== EPB41L3 FERM domain-containing protein, Felis catus ==

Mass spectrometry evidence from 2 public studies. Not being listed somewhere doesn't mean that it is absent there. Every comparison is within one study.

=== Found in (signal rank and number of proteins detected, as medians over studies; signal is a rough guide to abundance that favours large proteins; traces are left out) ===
- brain; no. 130 of 1300 (1 study)
- renal cortex; no. 1000 of 2600 (1 study)
- renal medulla; no. 1400 of 2400 (1 study)